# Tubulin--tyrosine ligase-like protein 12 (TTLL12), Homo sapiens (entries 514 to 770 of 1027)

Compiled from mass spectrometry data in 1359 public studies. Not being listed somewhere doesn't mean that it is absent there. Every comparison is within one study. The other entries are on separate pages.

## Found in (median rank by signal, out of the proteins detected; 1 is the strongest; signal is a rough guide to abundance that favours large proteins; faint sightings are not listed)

hepatocytes  rank 1300 of 3500 (7 studies, 940 to 1600)
prostate  rank 1500 of 4700 (2 studies, 1000 to 1900)
trophectoderm stem cells  rank 1200 of 3000 (1 study)
SK-MEL-147 cells  rank 1900 of 8000 (1 study)
MUTZ-3 cells  rank 1400 of 4200 (1 study)
bladder cancer cell lines  rank 1500 of 4900 (1 study)
adipocytes  rank 1300 of 3700 (2 studies, 630 to 2000)
CD8+ T cells  rank 1100 of 2600 (3 studies, 900 to 1300)
CD4+ CAR-T cells  rank 1500 of 5100 (1 study)
HFFF2 cells (Homo sapiens with Human betaherpesvirus 5)  rank 1800 of 6800 (1 study)
brain endothelial cells  rank 2000 of 8500 (1 study)
skull  rank 1400 of 4200 (2 studies, 1300 to 1600)
Huh7 cells (Homo sapiens with MERS coronavirus)  rank 1800 of 6900 (1 study)
pancreas  rank 1500 of 4500 (5 studies, 1400 to 2200)
ES-2 cells  rank 1500 of 4800 (1 study)
retina  rank 1400 of 4100 (2 studies, 1200 to 1600)
brain organoids (Homo sapiens with Oropouche virus)  rank 1600 of 5200 (1 study)
intermediate monocytes  rank 1400 of 4100 (1 study)
semen  rank 930 of 1800 (1 study)
colon goblet cells  rank 1800 of 6800 (1 study)
air-liquid interface bronchial epithelial cultures (Homo sapiens with Rhinovirus C)  rank 970 of 1900 (1 study)
ileum  rank 1300 of 3500 (1 study)
monocyte-derived macrophages  rank 1500 of 4300 (9 studies, middle half 1200 to 1800)
bile  rank 1000 of 2000 (2 studies, 980 to 1000)
hepatocyte spheroids  rank 1300 of 3200 (3 studies, 880 to 1500)
KCNR cells  rank 2100 of 8700 (1 study)
nasal mucosa  rank 1400 of 4000 (1 study)
lung tumor  rank 1500 of 4700 (5 studies, 710 to 2700)
U-87 MG cells  rank 1600 of 5200 (4 studies, 1200 to 2000)
cortical plate  rank 1100 of 2600 (1 study)
mature monocyte-derived dendritic cells (Homo sapiens with human herpesvirus 1)  rank 1400 of 3800 (1 study)
RPE1 cells  rank 1200 of 3000 (5 studies, 870 to 1400)
VM-Cub-1 cells  rank 1100 of 2400 (1 study)
Hs 578T cells  rank 1700 of 5600 (2 studies, 1600 to 1800)
bone marrow mesenchymal stem cells  rank 1700 of 5500 (2 studies, 1500 to 1900)
UMRC-2 cells  rank 1100 of 2400 (1 study)
HEL cells  rank 1700 of 5500 (1 study)
BT40 cells  rank 1500 of 4600 (1 study)
coronary artery endothelial cells  rank 1400 of 3900 (4 studies, 720 to 1800)
nasal epithelium ALI culture (Homo sapiens with Severe acute respiratory syndrome coronavirus 2)  rank 1500 of 4300 (1 study)
dentate gyrus  rank 1600 of 4900 (1 study)
cardiac endothelial cells  rank 2100 of 8400 (1 study)
craniopharyngioma  rank 1400 of 3600 (1 study)
platelets  rank 1400 of 3500 (5 studies, 910 to 2200)
cultured breast cell line  rank 1900 of 6900 (1 study)
nasal epithelium ALI culture  rank 1500 of 4300 (1 study)
iPSC-derived midbrain progenitor cells  rank 1900 of 6700 (1 study)
melanoma tumor  rank 1200 of 2700 (1 study)
retinal pigment epithelium  rank 1900 of 7100 (1 study)
NCI-H838 cells  rank 1300 of 3100 (1 study)
BT-549 cells  rank 1800 of 5900 (4 studies, 1200 to 2400)
Caki-2 cells  rank 1300 of 3300 (1 study)
HepaRG cells  rank 1100 of 2200 (2 studies, 840 to 1400)
bone marrow mesenchymal stromal cells  rank 1600 of 4800 (2 studies, 1500 to 1800)
bone marrow mesenchymal progenitor cells  rank 1400 of 3500 (1 study)
A549 cells (Homo sapiens with Severe acute respiratory syndrome coronavirus 2)  rank 1500 of 4100 (4 studies, 1000 to 1900)
CD8+ T cell clones  rank 1300 of 2800 (1 study)
dermal fibroblasts  rank 1800 of 5700 (9 studies, middle half 1600 to 2100)
A549 cells (Homo sapiens with Influenza B virus)  rank 1700 of 5300 (1 study)
aortic endothelial cells  rank 1800 of 6100 (2 studies, 1700 to 2000)
BT12 cells  rank 1100 of 2400 (1 study)
microglia  rank 2000 of 7200 (1 study)
A549 cells  rank 1900 of 6400 (25 studies, middle half 1600 to 2300)
HFFF-TERT fibroblasts (Homo sapiens with Human betaherpesvirus 5)  rank 2000 of 7000 (2 studies, 1900 to 2100)
A549-hACE2 cells (Homo sapiens with Severe acute respiratory syndrome coronavirus 2)  rank 1900 of 6700 (1 study)
pheochromocytoma cells  rank 1400 of 3600 (1 study)
143B cells  rank 1600 of 4500 (1 study)
HPNE cells  rank 1700 of 4900 (1 study)
foreskin fibroblasts  rank 1300 of 3000 (3 studies, 1200 to 2400)
HCT-15 cells  rank 1800 of 5900 (2 studies, 880 to 2800)
MCF7 and T47D cells  rank 2100 of 7400 (1 study)
liver  rank 1600 of 4700 (20 studies, middle half 1200 to 2000)
telencephalic organoids  rank 1800 of 5900 (1 study)
maternal-fetal contact region  rank 840 of 1200 (1 study)
pancreatic islets  rank 1700 of 4700 (3 studies, 1100 to 2000)
HK-2 cells (Homo sapiens with Severe acute respiratory syndrome coronavirus 2)  rank 1600 of 4300 (1 study)
VL-17A cells  rank 1900 of 6100 (1 study)
ventricular zone  rank 1200 of 2600 (1 study)
SK-HEP-1 cells  rank 1500 of 3600 (1 study)
brainstem organoids  rank 1300 of 3000 (1 study)
BeWo b30 cells  rank 1600 of 4000 (1 study)
PC-3 cells  rank 2000 of 6400 (9 studies, middle half 1300 to 2300)
breast cell lines  rank 1200 of 2300 (1 study)
myotubes  rank 1500 of 3500 (2 studies, 1100 to 1900)
NCH82 cells  rank 1300 of 2600 (1 study)
LGG275 astrocytoma cells  rank 1800 of 5300 (1 study)
IMR-32 cells  rank 1400 of 3200 (1 study)
GAMG cells  rank 2100 of 7000 (2 studies, 1900 to 2300)
A549-hACE2 cells  rank 2100 of 6700 (1 study)
MD55A3 cells  rank 2200 of 7700 (1 study)
pancreatic ductal adenocarcinoma cells  rank 950 of 1400 (1 study)
fibroblasts (Homo sapiens with Murine respirovirus)  rank 2200 of 7300 (1 study)
skin fibroblasts  rank 1600 of 4100 (9 studies, middle half 1200 to 1800)
cardiac organoids  rank 1800 of 5200 (2 studies, 1600 to 2100)
bone marrow  rank 1600 of 3800 (2 studies, 830 to 2300)
intrahepatic cholangiocarcinoma cell lines  rank 1300 of 2700 (1 study)
hCMEC/D3 cells  rank 1900 of 5500 (2 studies, 1800 to 2000)
ERα-CALUX cells  rank 1800 of 4700 (1 study)
oral squamous cell carcinoma tissue  rank 1100 of 1700 (1 study)
transplanted colon organoids  rank 1800 of 4700 (1 study)
coronary artery smooth muscle cells  rank 1500 of 3600 (2 studies, 1400 to 1700)
midbrain organoids  rank 1700 of 4400 (2 studies, 1100 to 2300)
RPTEC/TERT1 cells  rank 1500 of 3300 (2 studies, 1300 to 1700)
umbilical cord blood  rank 1200 of 2200 (1 study)
alveolar type 2 epithelial cells  rank 1300 of 2600 (1 study)
urinary bladder  rank 1700 of 4600 (1 study)
amniotic fluid cells  rank 1300 of 2700 (1 study)
ABC-1 cells  rank 1500 of 3300 (1 study)
CA1 region of hippocampus  rank 1900 of 5300 (1 study)
pancreatic tumor stroma  rank 1100 of 1900 (1 study)
HFF-1 cells  rank 1800 of 4700 (4 studies, 1100 to 2200)
iPSC-derived macrophages  rank 1700 of 4500 (4 studies, 1600 to 3500)
frontal lobe  rank 1400 of 3000 (1 study)
SF188 cells  rank 1400 of 2800 (1 study)
gingival fibroblasts (Homo sapiens with Human alphaherpesvirus 1)  rank 1900 of 5200 (1 study)
bone marrow plasma cells  rank 1800 of 4900 (2 studies, 1500 to 2200)
HFFF-TERT fibroblasts  rank 2200 of 6900 (2 studies, 1700 to 2600)
urine  rank 1300 of 2400 (3 studies, 860 to 1400)
HFF-1 cells (Homo sapiens with Human betaherpesvirus 5)  rank 1900 of 5100 (1 study)
teratoma  rank 1500 of 3400 (1 study)
IMR-90 cells  rank 2300 of 7500 (1 study)
Panc-1 cells  rank 2200 of 7200 (4 studies, 1900 to 2700)
NIH:OVCAR-3 cells  rank 1800 of 4900 (1 study)
iPSC-derived microglia  rank 1800 of 4800 (4 studies, 1400 to 2200)
aortic smooth muscle cells  rank 1900 of 5300 (1 study)
A549-ACE2 cells (Homo sapiens with Severe acute respiratory syndrome coronavirus 2)  rank 2000 of 5700 (3 studies, 700 to 3500)
A549-ACE2 cells  rank 2000 of 5700 (3 studies, 690 to 3600)
osteoblasts  rank 2200 of 7100 (1 study)
astrocytes  rank 1800 of 4800 (2 studies, 1600 to 2100)
astrocytes (Homo sapiens with Severe acute respiratory syndrome coronavirus 2)  rank 2000 of 5600 (1 study)
HFFF-TERT fibroblasts (Homo sapiens with Vaccinia virus)  rank 2200 of 6900 (2 studies, 1900 to 2500)
fibroblasts  rank 2200 of 6800 (5 studies, 1200 to 3100)
MelJuSo cells  rank 1900 of 5000 (2 studies, 1000 to 2800)
hepatic stellate cells  rank 2200 of 6400 (1 study)
WM239A cells  rank 2300 of 7200 (1 study)
H1944 cells  rank 1400 of 2700 (1 study)
uterine fluid  rank 1300 of 2400 (1 study)
astrocytes (Homo sapiens with Human immunodeficiency virus 1 with Severe acute respiratory syndrome coronavirus 2)  rank 2000 of 5600 (1 study)
NLF cells  rank 1600 of 3600 (1 study)
pancreatic β-like cell spheroids  rank 1300 of 2400 (1 study)
A549-ACE2 cells (Homo sapiens with Severe acute respiratory syndrome-related coronavirus)  rank 2100 of 5700 (1 study)
monocyte-derived dendritic cells  rank 1300 of 2100 (1 study)
MDA-MB-231-LM2 cells  rank 2100 of 5600 (1 study)
ocular surface  rank 1100 of 1600 (1 study)
HMEC-1 cells  rank 1600 of 3300 (1 study)
NCI-H660 cells  rank 2700 of 9500 (1 study)
A549 cells (Homo sapiens with Influenza A virus)  rank 2300 of 7100 (4 studies, 2200 to 3800)
valve interstitial cells  rank 2400 of 7600 (1 study)
fibroblasts (Homo sapiens with Human betaherpesvirus 5)  rank 2300 of 6900 (1 study)
bronchoalveolar lavage fluid  rank 1900 of 4600 (1 study)
RMG-1 cells  rank 1400 of 2500 (1 study)
MRC-5 cells  rank 1900 of 4700 (2 studies, 1400 to 2400)
rectal cancer  rank 1800 of 4000 (1 study)
induced hepatocytes  rank 2200 of 5900 (1 study)
tumor interstitial fluid  rank 1300 of 2200 (1 study)
kidney  rank 1800 of 3900 (5 studies, 1400 to 1900)
bone marrow stromal stem cells  rank 1700 of 3700 (1 study)
kidney organoids  rank 1800 of 3800 (2 studies, 1300 to 2300)
spleen  rank 1600 of 3200 (1 study)
iPSC-derived midbrain dopaminergic neurons  rank 2400 of 6800 (2 studies, 2000 to 2700)
small airway  rank 1500 of 2600 (1 study)
AC16 cells (Homo sapiens with Severe acute respiratory syndrome coronavirus 2)  rank 1900 of 4400 (1 study)
femoral artery  rank 1800 of 3600 (1 study)
hepatic progenitor cells  rank 1700 of 3400 (1 study)
visceral adipose tissue  rank 1500 of 2500 (1 study)
glioblastoma stem cells  rank 1700 of 3400 (1 study)
anterior lens capsule  rank 2200 of 5500 (1 study)
myoblasts  rank 1700 of 3400 (1 study)
paraganglioma  rank 1700 of 3500 (1 study)
HMC3 cells  rank 2700 of 8100 (2 studies, 1000 to 4300)
MRC-5 cells (Homo sapiens with Simian adenovirus Y25 with Severe acute respiratory syndrome coronavirus 2)  rank 2300 of 5900 (1 study)
temporal cortex  rank 2100 of 4800 (2 studies, 2000 to 2100)
SK-N-SH cells (Homo sapiens with Japanese encephalitis virus)  rank 1700 of 3200 (1 study)
A549 cells (Homo sapiens with Human adenovirus C serotype 5)  rank 2200 of 5600 (1 study)
chronic lymphocytic leukemia cells  rank 1900 of 3800 (3 studies, 1000 to 2000)
left ventricle myocardium  rank 1600 of 2700 (1 study)
carotid artery  rank 1400 of 2200 (1 study)
premotor cortex  rank 1800 of 3700 (1 study)
olfactory neuroepithelial cells  rank 1700 of 2900 (1 study)
3D bone model  rank 1800 of 3300 (1 study)
articular chondrocytes  rank 2600 of 7200 (1 study)
mesangial cells  rank 2600 of 6800 (1 study)
olfactory bulb  rank 1700 of 3000 (2 studies, 1300 to 2100)
WM-266-4 cells  rank 1500 of 2500 (1 study)
meninges  rank 1700 of 3100 (1 study)
podocytes  rank 1500 of 2400 (1 study)
prefrontal cortex  rank 2900 of 8500 (1 study)
myocardium  rank 1700 of 2800 (1 study)
LM2 cells  rank 2700 of 7400 (1 study)
tumor  rank 2500 of 6200 (1 study)
iPSC-derived astrocytes  rank 2600 of 6800 (4 studies, 1600 to 3300)
DKFZ-BT66 cells  rank 2400 of 5700 (1 study)
MKN45 cells  rank 1500 of 2400 (1 study)
myoblasts (Homo sapiens with Zika virus)  rank 1800 of 3300 (1 study)
meibomian gland carcinoma cells  rank 1900 of 3800 (1 study)
SK-N-SH cells  rank 1800 of 3300 (1 study)
heart left ventricle  rank 2600 of 6800 (2 studies, 2200 to 3000)
hippocampus  rank 2100 of 4200 (3 studies, 1900 to 2700)
CHME3 cells  rank 2000 of 3800 (1 study)
ascending colon  rank 1500 of 2300 (1 study)
SK-N-SH cells (Homo sapiens with West Nile virus)  rank 1800 of 3200 (1 study)
NUGC-4 cells  rank 1500 of 2300 (1 study)
blood platelets  rank 1900 of 3700 (2 studies, 1800 to 2100)
tumor-associated macrophages  rank 2200 of 4700 (2 studies, 1300 to 3100)
cerebellum  rank 2000 of 3800 (3 studies, 1800 to 2000)
parietal cortex  rank 2000 of 3700 (1 study)
hTERT-BJ-5ta fibroblasts  rank 1600 of 2300 (1 study)
honeycomb cyst airway  rank 1900 of 3500 (1 study)
trigeminal ganglion  rank 1600 of 2300 (1 study)
cardiac fibroblasts  rank 1900 of 3200 (2 studies, 1500 to 2200)
OV231 cells  rank 2800 of 7200 (1 study)
subcutaneous adipose tissue  rank 2300 of 4800 (2 studies, 2200 to 2400)
kidney tubulointerstitium  rank 2700 of 6800 (1 study)
A549 cells (Homo sapiens with Simian adenovirus Y25 with Severe acute respiratory syndrome coronavirus 2)  rank 2600 of 6400 (1 study)
left ventricle  rank 2500 of 5600 (4 studies, 2400 to 3600)
SGBS preadipocytes  rank 1700 of 2600 (1 study)
brainstem  rank 2100 of 4000 (1 study)
thyroid gland  rank 2100 of 4100 (2 studies, 1700 to 2500)
glioblastoma tumor  rank 1900 of 3100 (1 study)
iris  rank 1800 of 2800 (1 study)
kidney cortex  rank 2300 of 4600 (2 studies, 2100 to 2500)
substantia nigra  rank 2400 of 5000 (2 studies, 1700 to 3100)
synovial membrane  rank 2800 of 7000 (1 study)
stem cell-derived islets  rank 2300 of 4700 (1 study)
hepatocyte-like cells  rank 1900 of 3300 (1 study)
right ventricle myocardium  rank 1700 of 2600 (1 study)
temporal lobe  rank 2100 of 3800 (1 study)
OVCAR-3 cells  rank 3200 of 8700 (2 studies, 1600 to 4800)
HLE-B3 cells  rank 2300 of 4600 (1 study)
cytotrophoblast progenitor cells  rank 1800 of 2900 (1 study)
olfactory mucosa  rank 2000 of 3300 (1 study)
RH36 cells  rank 2300 of 4300 (1 study)
sonicate fluid  rank 1800 of 2700 (1 study)
B cells  rank 2300 of 4400 (2 studies, 1300 to 3300)
placenta  rank 1800 of 2500 (1 study)
proximal tubular epithelial cells  rank 2800 of 6400 (1 study)
CuFi-5 cells  rank 2100 of 3700 (1 study)
left atrium  rank 2600 of 5300 (1 study)
cultured adipocytes  rank 2700 of 6000 (1 study)
differentiated neurons  rank 2000 of 3200 (1 study)
carotid atherosclerotic plaque  rank 2400 of 4400 (1 study)
occipital cortex  rank 2200 of 3800 (1 study)
cardiac microtissue  rank 2100 of 3300 (1 study)
perirhinal cortex  rank 2600 of 4900 (1 study)
skin-derived mast cells  rank 2400 of 4100 (1 study)
white matter  rank 2700 of 5200 (2 studies, 2500 to 2900)
cartilage chondrocytes  rank 2100 of 3100 (1 study)
aortic valve  rank 2300 of 3800 (1 study)
entorhinal cortex  rank 2600 of 4800 (1 study)
LX-2 cells  rank 3300 of 7300 (2 studies, 2500 to 4000)
kidney tubules  rank 2700 of 5000 (1 study)
temporal artery  rank 2600 of 4200 (1 study)
cerebral cortex  rank 3000 of 5500 (4 studies, 2300 to 3200)
PEO1 cells  rank 3200 of 6300 (1 study)
frontal cortex  rank 2600 of 4100 (3 studies, 2300 to 3600)
occipital artery  rank 2700 of 4200 (1 study)
NCI-H23 cells  rank 3300 of 6100 (2 studies, 2200 to 4300)